Proteome of the mouse left ventricular infarct border zone two days after myocardial infarction, PBS-treated (rows 1–290 of 2900)

Mice underwent myocardial infarction and received PBS as the vehicle control in a study testing BRK1 protein therapy. BRK1 (BRICK1) is a small subunit of the WAVE regulatory complex, which drives actin polymerization. Two days after the infarct, the left ventricle was collected, and the border zone was isolated by cutting away the non-infarcted myocardium and the infarct core. This border zone is the injured but still viable muscle flanking the dead tissue.

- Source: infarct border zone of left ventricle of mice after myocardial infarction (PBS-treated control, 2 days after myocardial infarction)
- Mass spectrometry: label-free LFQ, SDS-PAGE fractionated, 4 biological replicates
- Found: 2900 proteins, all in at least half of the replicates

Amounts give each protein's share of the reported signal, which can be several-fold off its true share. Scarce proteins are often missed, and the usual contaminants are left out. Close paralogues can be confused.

1. Myh6: 9.3%
2. Atp5f1b: 4.3%
3. Actc1: 3.3%
4. Atp5f1a: 3.1%
5. Aco2: 2.7%
6. Mb: 2.1%
7. Hbb-b1: 1.7%
8. Slc25a4: 1.7%
9. Hadha: 1.4%
10. Hba: 1.4%
11. Ckm: 1.3%
12. Atp2a2: 1.3%
13. Myl2: 1.2%
14. Myl3: 1.2%
15. Alb: 1.2%
16. Fabp3: 1.2%
17. Idh2: 1.1%
18. Acaa2: 1.1%
19. Mdh2: 1%
20. Acadvl: 1%
21. Ogdh: 0.99%
22. Cs: 0.97%
23. Actn2: 0.96%
24. Mybpc3: 0.91%
25. Acadl: 0.89%
26. Ckmt2: 0.88%
27. Tnnt2: 0.88%
28. Eno3: 0.86%
29. Got2: 0.85%
30. Tpm1: 0.84%
31. Hadhb: 0.81%
32. Gapdh: 0.79%
33. Mdh1: 0.76%
34. Aldoa: 0.74%
35. Uqcrc2: 0.7%
36. Etfa: 0.63%
37. Pygm: 0.61%
38. Ndufs1: 0.61%
39. Ldhb: 0.6%
40. Acadm: 0.59%
41. Got1: 0.58%
42. Hbb-b2: 0.57%
43. Fh: 0.54%
44. Srl: 0.53%
45. Uqcrc1: 0.5%
46. Tnni3: 0.48%
47. Pkm: 0.47%
48. Sdha: 0.43%
49. Etfb: 0.41%
50. Hspd1: 0.41%
51. Acsl1: 0.41%
52. H4c1: 0.4%
53. Atp5po: 0.4%
54. Acat1: 0.39%
55. Cycs: 0.37%
56. Hspa8: 0.37%
57. Cox4i1: 0.36%
58. Serpina1c: 0.35%
59. Oxct1: 0.33%
60. Pgk1: 0.32%
61. Pdha1: 0.32%
62. Idh3a: 0.32%
63. Tpi1: 0.3%
64. Slc25a3: 0.3%
65. Dld: 0.29%
66. Atp5pd: 0.29%
67. Pgam2: 0.29%
68. Etfdh: 0.28%
69. Eno1: 0.27%
70. Hspa9: 0.27%
71. Serpina3k: 0.27%
72. Nnt: 0.27%
73. Atp5pb: 0.27%
74. Gpi: 0.26%
75. Sucla2: 0.26%
76. Ndufs2: 0.26%
77. Eci1: 0.26%
78. Cox6c: 0.25%
79. Myom2: 0.25%
80. Ttn: 0.25%
81. H2ac20/Hist2h2aa1: 0.24%
82. Vcl: 0.24%
83. Gm20425: 0.24%
84. Atp5c1: 0.23%
85. Ldb3: 0.23%
86. Pygb: 0.23%
87. Immt: 0.23%
88. Sod2: 0.23%
89. Cpt2: 0.22%
90. Vdac1: 0.22%
91. Fabp4: 0.22%
92. Pdhb: 0.21%
93. Atp1a1: 0.21%
94. Hspa5: 0.21%
95. Pgm1: 0.21%
96. Ak1: 0.2%
97. Prdx5: 0.2%
98. Des: 0.2%
99. Hsp90ab1: 0.2%
100. Ldha: 0.2%
101. Gm20390: 0.2%
102. Mtco2: 0.2%
103. Eef1a2: 0.2%
104. Ndufv1: 0.19%
105. Decr1: 0.19%
106. Ndufa4: 0.19%
107. Sptan1: 0.19%
108. Hist1h2bp/H2bc4/H2bc18/…: 0.18%
109. Atp5mg: 0.18%
110. Dlst: 0.18%
111. Cd36: 0.17%
112. Sdhb: 0.17%
113. Ndufa9: 0.17%
114. Idh3b: 0.17%
115. Cyc1: 0.17%
116. Uqcrfs1: 0.16%
117. Dlat: 0.16%
118. Pfkm: 0.16%
119. Tufm: 0.16%
120. Myh4: 0.16%
121. Cox5a: 0.16%
122. Acads: 0.16%
123. Ndrg2: 0.15%
124. Akr1b1: 0.15%
125. Casq2: 0.15%
126. Uqcrb: 0.14%
127. Cryab: 0.14%
128. Acot2: 0.14%
129. Actg1/Actb: 0.14%
130. Trim72: 0.13%
131. Myom1: 0.13%
132. Aldh6a1: 0.13%
133. Tubb4b/Tubb4a: 0.13%
134. Ndufs3: 0.13%
135. Ndufa10: 0.13%
136. Hsd17b10: 0.13%
137. Ogdhl: 0.12%
138. Gatd3: 0.12%
139. Echs1: 0.12%
140. Ivd: 0.12%
141. Atp5f1d: 0.12%
142. Gstm1: 0.12%
143. Crat: 0.11%
144. Prdx3: 0.11%
145. C3: 0.11%
146. Eef2: 0.11%
147. Atp5me: 0.11%
148. Hadh: 0.1%
149. Slc25a13: 0.1%
150. Ech1: 0.1%
151. Nipsnap2: 0.1%
152. Atp5mf: 0.1%
153. Ndufa8: 0.1%
154. Cpt1b: 0.1%
155. Slc25a12: 0.099%
156. Slc25a11: 0.097%
157. Acot13: 0.097%
158. Acss1: 0.097%
159. Tnnc1: 0.096%
160. Vcp: 0.095%
161. Ndufa12: 0.094%
162. Idh3g: 0.091%
163. Uqcrq: 0.09%
164. Tuba1b/Tuba1c: 0.09%
165. Coq9: 0.087%
166. Suclg1: 0.086%
167. Ndufv2: 0.086%
168. Prdx2: 0.084%
169. Myoz2: 0.084%
170. Ephx2: 0.084%
171. Apoa1: 0.083%
172. Pzp: 0.082%
173. Hk1: 0.082%
174. Uba52/Rps27a/Ubb/…: 0.081%
175. Aifm1: 0.08%
176. Syne1: 0.08%
177. Uqcr10: 0.079%
178. Vdac2: 0.079%
179. Ndufb4: 0.077%
180. Ndufa13: 0.075%
181. Ndufa6: 0.073%
182. Ywhae: 0.073%
183. Prdx6: 0.073%
184. Atrn: 0.072%, seen in 3 of 4
185. Aldh2: 0.072%
186. Cavin1: 0.07%
187. Pebp1: 0.069%
188. Uba1: 0.069%
189. Slc25a5: 0.068%
190. Hspe1: 0.068%
191. Sod1: 0.067%
192. S100a1: 0.067%
193. Prdx1: 0.067%
194. Selenbp1/Selenbp2: 0.066%
195. Opa1: 0.066%
196. Mug1: 0.066%
197. Phb1: 0.065%
198. Cox5b: 0.063%
199. Ndufa5: 0.06%
200. Sec31b: 0.06%
201. Mtatp8: 0.059%
202. Anxa6: 0.059%
203. Sptbn1: 0.058%
204. Cox7a1: 0.058%
205. Hibadh: 0.058%
206. Pdlim5: 0.056%
207. Ahnak: 0.055%
208. Itih4: 0.054%
209. H3-3a/H3-5: 0.054%
210. Atp1b1: 0.053%
211. Tpm3: 0.052%
212. Ctnna1: 0.052%
213. Hspb1: 0.052%
214. Hk2: 0.051%
215. Letm1: 0.051%
216. Hibch: 0.051%
217. Crip2: 0.05%
218. Vdac3: 0.05%
219. Acad12: 0.05%
220. Smyd1: 0.05%
221. Hrc: 0.049%
222. Cisd1: 0.049%
223. Csrp3: 0.049%
224. Ndufs4: 0.048%
225. Ndufb5: 0.047%
226. Lmna: 0.047%
227. Glud1: 0.047%
228. Agl: 0.047%
229. Gstp1/Gstp2: 0.046%
230. Phb2: 0.046%
231. Ndufs8: 0.046%
232. Mmut: 0.046%
233. Nebl: 0.045%
234. Ehd1: 0.045%
235. Jup: 0.045%
236. Pdhx: 0.045%
237. Ndufa2: 0.045%
238. Atp5mk: 0.045%
239. Pccb: 0.045%
240. Ndufs6: 0.044%
241. Pkp2: 0.044%
242. Ndufb10: 0.044%
243. Coq8a: 0.043%
244. Lamc1: 0.042%
245. Pcca: 0.042%
246. Kif5b: 0.041%
247. Gdi2: 0.041%
248. Ugp2: 0.041%
249. Hpx: 0.041%
250. Hp: 0.04%
251. Anxa5: 0.04%
252. Flnc: 0.04%
253. Mpc2: 0.04%
254. Lonp1: 0.04%
255. Atp5pf: 0.04%
256. Ywhag: 0.04%
257. Ehd4: 0.039%
258. Lama2: 0.039%
259. Naca: 0.039%
260. Ppp2r1a: 0.038%
261. Col6a3: 0.038%
262. Ca2: 0.038%
263. Dsp: 0.038%
264. Atp5mj: 0.037%
265. Tmod1: 0.037%
266. Cacna2d1: 0.037%
267. Ryr2: 0.036%
268. Chchd3: 0.036%
269. Hspb6: 0.036%
270. Ppia: 0.036%
271. Ywhaz: 0.035%
272. Bckdha: 0.035%
273. Hspa4: 0.034%
274. Ehd2: 0.034%
275. Plin3: 0.034%
276. Nid1: 0.034%
277. Pfn1: 0.033%
278. Msn: 0.033%
279. Suclg2: 0.033%
280. Wdr1: 0.033%
281. Vim: 0.032%
282. Tln1: 0.032%
283. Fam162a: 0.032%
284. Pln: 0.032%
285. Canx: 0.031%
286. Dmd: 0.031%
287. Cdh13: 0.031%
288. Ndufb8: 0.031%
289. Adss1: 0.031%
290. Hsp90b1: 0.03%

The most abundant proteins are those of working cardiomyocytes: alpha-cardiac myosin heavy chain (Myh6), cardiac actin, ventricular myosin light chains and troponins, myoglobin, and a large set of mitochondrial enzymes for oxidative phosphorylation, the citric acid cycle and fatty-acid beta-oxidation. Hemoglobin chains and albumin rank high because the tissue contains blood, which is likely heavier in freshly injured myocardium. Values are each protein's percentage share of the total measured intensity, not absolute amounts.